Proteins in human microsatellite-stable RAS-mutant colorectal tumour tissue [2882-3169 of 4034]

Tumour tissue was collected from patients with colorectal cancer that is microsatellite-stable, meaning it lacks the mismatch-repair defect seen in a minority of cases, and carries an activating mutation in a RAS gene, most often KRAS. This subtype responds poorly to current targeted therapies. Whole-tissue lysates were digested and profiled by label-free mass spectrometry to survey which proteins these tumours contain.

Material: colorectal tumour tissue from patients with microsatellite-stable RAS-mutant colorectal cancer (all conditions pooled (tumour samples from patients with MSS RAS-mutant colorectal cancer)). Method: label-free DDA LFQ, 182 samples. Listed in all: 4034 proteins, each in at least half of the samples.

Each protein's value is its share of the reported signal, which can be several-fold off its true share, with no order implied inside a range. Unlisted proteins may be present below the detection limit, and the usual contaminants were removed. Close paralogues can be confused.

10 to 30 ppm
symbol	protein_name
AAAS	Aladin
AACS	Acetoacetyl-CoA synthetase
AASDHPPT	L-aminoadipate-semialdehyde dehydrogenase-phosphopantetheinyl transferase
ACP2	Lysosomal acid phosphatase
ACSM3	Acyl-coenzyme A synthetase ACSM3, mitochondrial
AGA	N(4)-(beta-N-acetylglucosaminyl)-L-asparaginase
AGRN	Agrin
ALOX5	Polyunsaturated fatty acid 5-lipoxygenase
AUH	Methylglutaconyl-CoA hydratase, mitochondrial
BOD1L1	Biorientation of chromosomes in cell division protein 1-like 1
C1QA	Complement C1q subcomponent subunit A
C8orf82	UPF0598 protein C8orf82
CAVIN2	Caveolae-associated protein 2
CD5L	CD5 antigen-like
CDKN2AIP	CDKN2A-interacting protein
CDS2	Phosphatidate cytidylyltransferase 2
CEACAM7	Cell adhesion molecule CEACAM7
CHLSN	Protein cholesin
CHMP3	Charged multivesicular body protein 3
CLPTM1	Putative lipid scramblase CLPTM1
CNNM4	Metal transporter CNNM4
CPS1	Carbamoyl-phosphate synthase [ammonia], mitochondrial
CRYBG1	Beta/gamma crystallin domain-containing protein 1
CTSL	Procathepsin L
DAG1	Dystroglycan 1
EBNA1BP2	Probable rRNA-processing protein EBP2
EGFR	Epidermal growth factor receptor
ELP1	Elongator complex protein 1
EMC7	Endoplasmic reticulum membrane protein complex subunit 7
EXOC2	Exocyst complex component 2
EXOC5	Exocyst complex component 5
FAF1	FAS-associated factor 1
FCGRT	IgG receptor FcRn large subunit p51
FMOD	Fibromodulin
FOXK1	Forkhead box protein K1
FUCA2	Plasma alpha-L-fucosidase
FXN	Frataxin, mitochondrial
GAPVD1	GTPase-activating protein and VPS9 domain-containing protein 1
GCLM	Glutamate--cysteine ligase regulatory subunit
GGT1	Glutathione hydrolase 1 proenzyme
GNG5	Guanine nucleotide-binding protein G(I)/G(S)/G(O) subunit gamma-5
GPAA1	GPI-anchor transamidase component GPAA1
GRIPAP1	GRIP1-associated protein 1
GSK3B	Glycogen synthase kinase-3 beta
GULP1	PTB domain-containing engulfment adapter protein 1
HARS2	Histidine--tRNA ligase, mitochondrial
HID1	Protein HID1
HIGD1A	HIG1 domain family member 1A, mitochondrial
HNF4A	Hepatocyte nuclear factor 4-alpha
HOOK1	Protein Hook homolog 1
HSD17B8	(3R)-3-hydroxyacyl-CoA dehydrogenase
HSP90AB4P	Putative heat shock protein HSP 90-beta 4
IGHV1-18	Immunoglobulin heavy variable 1-18
IGHV6-1	Immunoglobulin heavy variable 6-1
IGKV2-24	Immunoglobulin kappa variable 2-24
IGLV3-10	Immunoglobulin lambda variable 3-10
IK	Protein Red
ITIH3	Inter-alpha-trypsin inhibitor heavy chain H3
KDM1A	Lysine-specific histone demethylase 1A
LZIC	Protein LZIC
MCAT	Malonyl-CoA-acyl carrier protein transacylase, mitochondrial
MFGE8	Lactadherin
MICU2	Calcium uptake protein 2, mitochondrial
MPRIP	Myosin phosphatase Rho-interacting protein
MRPL2	Large ribosomal subunit protein uL2m
MRPL28	Large ribosomal subunit protein bL28m
MRPL57	Large ribosomal subunit protein mL63
MRPS10	Small ribosomal subunit protein uS10m
MSMO1	Methylsterol monooxygenase 1
MYO1F	Unconventional myosin-If
NCBP2	Nuclear cap-binding protein subunit 2
NCF2	Neutrophil cytosol factor 2
NCOA5	Nuclear receptor coactivator 5
NES	Nestin
NHERF2	Na(+)/H(+) exchange regulatory cofactor NHE-RF2
NPTN	Neuroplastin
NT5E	5'-nucleotidase
NUDT2	Bis(5'-nucleosyl)-tetraphosphatase [asymmetrical]
NUMB	Protein numb homolog
NUP62	Nuclear pore glycoprotein p62
OTUD6B	Deubiquitinase OTUD6B
OXA1L	Mitochondrial inner membrane protein OXA1L
PDCL3	Phosducin-like protein 3
PDP1	[Pyruvate dehydrogenase [acetyl-transferring]]-phosphatase 1, mitochondrial
PIGS	GPI-anchor transamidase component PIGS
PIGT	GPI-anchor transamidase component PIGT
PM20D2	Xaa-Arg dipeptidase
POF1B	Protein POF1B
POLR2E	DNA-directed RNA polymerases I, II, and III subunit RPABC1
PPIL3	Peptidyl-prolyl cis-trans isomerase-like 3
PPM1F	Protein phosphatase 1F
PPP2R5E	Serine/threonine-protein phosphatase 2A 56 kDa regulatory subunit epsilon isoform
PRCP	Lysosomal Pro-X carboxypeptidase
PUM3	Pumilio homolog 3
PURB	Transcriptional regulator protein Pur-beta
QTRT1	Queuine tRNA-ribosyltransferase catalytic subunit 1
RAB11FIP1	Rab11 family-interacting protein 1
RAB23	Ras-related protein Rab-23
RAB8B	Ras-related protein Rab-8B
RABGGTA	Geranylgeranyl transferase type-2 subunit alpha
RDH13	Retinol dehydrogenase 13
RELCH	RAB11-binding protein RELCH
RIC8A	Chaperone Ric-8A
RNMT	mRNA cap guanine-N(7) methyltransferase
ROMO1	Reactive oxygen species modulator 1
RPE/RPEL1	Ribulose-phosphate 3-epimerase
RPF2	Ribosome production factor 2 homolog
SAP18	Histone deacetylase complex subunit SAP18
SEC24B	Protein transport protein Sec24B
SEPHS2	Selenide, water dikinase 2
SHC1	SHC-transforming protein 1
SLC25A22/SLC25A18	Mitochondrial glutamate carrier 1
SMAP	Small acidic protein
SMC2	Structural maintenance of chromosomes protein 2
SMNDC1	Survival of motor neuron-related-splicing factor 30
SNAP29	Synaptosomal-associated protein 29
SNTB1	Beta-1-syntrophin
SORL1	Sortilin-related receptor
ST6GALNAC1	Alpha-N-acetylgalactosaminide alpha-2,6-sialyltransferase 1
STAM2	Signal transducing adapter molecule 2
STAT5B	Signal transducer and activator of transcription 5B
STING1	Stimulator of interferon genes protein
STK10	Serine/threonine-protein kinase 10
STK38	Serine/threonine-protein kinase 38
SULT2B1	Sulfotransferase 2B1
SUPT6H	Transcription elongation factor SPT6
TAOK3	Serine/threonine-protein kinase TAO3
TMEM165	Putative divalent cation/proton antiporter TMEM165
TOMM20	Mitochondrial import receptor subunit TOM20 homolog
TRIM33	E3 ubiquitin-protein ligase TRIM33
TSPAN1	Tetraspanin-1
UQCC2	Ubiquinol-cytochrome c reductase complex assembly factor 2
USH1C	Harmonin
VAC14	Protein VAC14 homolog
VILL	Villin-like protein
VPS35L	VPS35 endosomal protein-sorting factor-like
VPS45	Vacuolar protein sorting-associated protein 45
VSNL1	Visinin-like protein 1
VWF	von Willebrand factor
WDR87	WD repeat-containing protein 87
ZCCHC8	Zinc finger CCHC domain-containing protein 8
ZFPL1	Zinc finger protein-like 1
ZZEF1	Zinc finger ZZ-type and EF-hand domain-containing protein 1

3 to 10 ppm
gene	protein
AARS2	Alanine--tRNA ligase, mitochondrial
ABAT	4-aminobutyrate aminotransferase, mitochondrial
ABLIM1	Actin-binding LIM protein 1
ACBD5	Acyl-CoA-binding domain-containing protein 5
ACOT8	Acyl-coenzyme A thioesterase 8
ADA	Adenosine deaminase
ADNP	Activity-dependent neuroprotector homeobox protein
ANG	Angiogenin
AP1S1	AP-1 complex subunit sigma-1A
ARGLU1	Arginine and glutamate-rich protein 1
ARHGEF10L	Rho guanine nucleotide exchange factor 10-like protein
ARL2	ADP-ribosylation factor-like protein 2
ARL8A	ADP-ribosylation factor-like protein 8A
ARPIN	Arpin
ATP6V0A1	V-type proton ATPase 116 kDa subunit a 1
ATP8B1	Phospholipid-transporting ATPase IC
BABAM2	BRISC and BRCA1-A complex member 2
BAG2	BAG family molecular chaperone regulator 2
BAG3	BAG family molecular chaperone regulator 3
BAIAP2	BAR/IMD domain-containing adapter protein 2
BLM	RecQ-like DNA helicase BLM
CCDC22	Coiled-coil domain-containing protein 22
CD151	CD151 antigen
CDK6	Cyclin-dependent kinase 6
CEMIP2	Cell surface hyaluronidase CEMIP2
CHMP1A	Charged multivesicular body protein 1a
CIAO1	Probable cytosolic iron-sulfur protein assembly protein CIAO1
CMC2	COX assembly mitochondrial protein 2 homolog
COG1	Conserved oligomeric Golgi complex subunit 1
COG7	Conserved oligomeric Golgi complex subunit 7
COQ6	Ubiquinone biosynthesis monooxygenase COQ6, mitochondrial
COX15	Heme A synthase COX15
CRNKL1	Crooked neck-like protein 1
CUL4B	Cullin-4B
CYP27A1	Sterol 26-hydroxylase, mitochondrial
DAB2	Disabled homolog 2
DBR1	Lariat debranching enzyme
DHRS4/DHRS4L1	Dehydrogenase/reductase SDR family member 4
DHRS7B	Dehydrogenase/reductase SDR family member 7B
DNAH11	Dynein axonemal heavy chain 11
DST	Dystonin
DYNLT1	Dynein light chain Tctex-type 1
EEFSEC	Selenocysteine-specific elongation factor
EMC3	ER membrane protein complex subunit 3
EPN1	Epsin-1
ERLEC1	Endoplasmic reticulum lectin 1
EXOC7	Exocyst complex component 7
EXOSC10	Exosome complex component 10
EXOSC2	Exosome complex component RRP4
FABP2	Fatty acid-binding protein, intestinal
FHL3	Four and a half LIM domains protein 3
GALNS	N-acetylgalactosamine-6-sulfatase
GALNT6	Polypeptide N-acetylgalactosaminyltransferase 6
GCHFR	GTP cyclohydrolase 1 feedback regulatory protein
GOLGA4	Golgin subfamily A member 4
GPNMB	Transmembrane glycoprotein NMB
GSPT2	Eukaryotic peptide chain release factor GTP-binding subunit ERF3B
GTPBP10	GTP-binding protein 10
IGHV3-43D/IGHV3-9	Immunoglobulin heavy variable 3-43D
IGHV3-49	Immunoglobulin heavy variable 3-49
IGLV1-51	Immunoglobulin lambda variable 1-51
IMUP	Immortalization up-regulated protein
KANK2	KN motif and ankyrin repeat domain-containing protein 2
KDM3B	Lysine-specific demethylase 3B
KIF11	Kinesin-like protein KIF11
LARP7	La-related protein 7
LHPP	Phospholysine phosphohistidine inorganic pyrophosphate phosphatase
LIG1	DNA ligase 1
LMOD1	Leiomodin-1
LTBP1	Latent-transforming growth factor beta-binding protein 1
LYAR	Cell growth-regulating nucleolar protein
MAD2L1	Mitotic spindle assembly checkpoint protein MAD2A
MAGED2	Melanoma-associated antigen D2
MAN2C1	Alpha-mannosidase 2C1
MICOS13	MICOS complex subunit MIC13
MICU1	Calcium uptake protein 1, mitochondrial
MMP2	72 kDa type IV collagenase
MMS19	MMS19 nucleotide excision repair protein homolog
MRPS6	Small ribosomal subunit protein bS6m
MT-CO1	Cytochrome c oxidase subunit 1
MT-ND4	NADH-ubiquinone oxidoreductase chain 4
MTPAP	Poly(A) RNA polymerase, mitochondrial
NAA25	N-alpha-acetyltransferase 25, NatB auxiliary subunit
NCK1	SH2/SH3 adapter protein NCK1
NDUFAF3	NADH dehydrogenase [ubiquinone] 1 alpha subcomplex assembly factor 3
NELFA	Negative elongation factor A
NELFE	Negative elongation factor E
NIBAN1	Protein Niban 1
NIP7	60S ribosome subunit biogenesis protein NIP7 homolog
NPM3	Nucleoplasmin-3
NUBP2	Cytosolic Fe-S cluster assembly factor NUBP2
NUP43	Nucleoporin Nup43
NUP54	Nucleoporin p54
NUP85	Nuclear pore complex protein Nup85
OAS1	2'-5'-oligoadenylate synthase 1
OAS2	2'-5'-oligoadenylate synthase 2
OCLN	Occludin
PC	Pyruvate carboxylase, mitochondrial
PDCD11	Protein RRP5 homolog
PDK1	[Pyruvate dehydrogenase (acetyl-transferring)] kinase isozyme 1, mitochondrial
PEX11B	Peroxisomal membrane protein 11B
PLBD2	Putative phospholipase B-like 2
POLR2C	DNA-directed RNA polymerase II subunit RPB3
PPP4R3A	Serine/threonine-protein phosphatase 4 regulatory subunit 3A
PRAF2	PRA1 family protein 2
PROM1	Prominin-1
PRR15	Proline-rich protein 15
PRR35	Proline-rich protein 35
PTDSS1	Phosphatidylserine synthase 1
PUM1	Pumilio homolog 1
QNG1	Queuosine 5'-phosphate N-glycosylase/hydrolase
RAB3GAP1	Rab3 GTPase-activating protein catalytic subunit
RABGAP1	Rab GTPase-activating protein 1
RALGAPB	Ral GTPase-activating protein subunit beta
RBM28	RNA-binding protein 28
RENBP	N-acylglucosamine 2-epimerase
RRAS2	Ras-related protein R-Ras2
RWDD1	RWD domain-containing protein 1
SAR1B	Small COPII coat GTPase SAR1B
SCRN2	Secernin-2
SDF4	45 kDa calcium-binding protein
SH3PXD2B	SH3 and PX domain-containing protein 2B
SLC25A15	Mitochondrial ornithine transporter 1
SLC35A3	UDP-N-acetylglucosamine transporter
SMAP1	Stromal membrane-associated protein 1
STAMBP	STAM-binding protein
STK26	Serine/threonine-protein kinase 26
SURF1	Surfeit locus protein 1
SYNJ2BP	Synaptojanin-2-binding protein
TBCD	Tubulin-specific chaperone D
TIA1	Cytotoxic granule associated RNA binding protein TIA1
TLN2	Talin-2
TMA16	Translation machinery-associated protein 16
TMX4	Thioredoxin-related transmembrane protein 4
TP53RK	EKC/KEOPS complex subunit TP53RK
TRIM72	Tripartite motif-containing protein 72
UBXN7	UBX domain-containing protein 7
UPP1	Uridine phosphorylase 1
WASHC4	WASH complex subunit 4
WDR11	WD repeat-containing protein 11
WFS1	Wolframin
XPO4	Exportin-4
YLPM1	YLP motif-containing protein 1
ZNF622	Cytoplasmic 60S subunit biogenesis factor ZNF622
ZW10	Centromere/kinetochore protein zw10 homolog